Macaca mulatta PREPL Prolyl endopeptidase [F6ZSA4]

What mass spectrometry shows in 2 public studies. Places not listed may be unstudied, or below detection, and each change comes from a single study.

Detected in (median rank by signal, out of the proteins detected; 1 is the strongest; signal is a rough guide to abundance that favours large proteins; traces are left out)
• hypothalamus	#1200 of 6100 (1 study)
• pituitary gland	#1500 of 7200 (1 study)
• supramarginal gyrus	#1700 of 6200 (1 study)
• dorsolateral prefrontal cortex	#730 of 1100 (1 study)
• hippocampus	#2100 of 5800 (1 study)
• superior temporal gyrus	#2200 of 6000 (1 study)
• adrenal gland	#3300 of 7100 (1 study)
• frontal pole	#3200 of 6000 (1 study)
• pancreas	#3500 of 5300 (1 study)
• fallopian tube	#4300 of 6400 (1 study)

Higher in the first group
• frontal pole of the brain of female rhesus macaques; elderly (23-27 years) vs juvenile (3 years): 1.7× (n=4)
• superior temporal gyrus of the brain of female rhesus macaques; elderly (23-27 years) vs juvenile (3 years): 1.5× (n=4)
• supramarginal gyrus of the brain of female rhesus macaques; elderly (23-27 years) vs juvenile (3 years): 1.6× (n=4)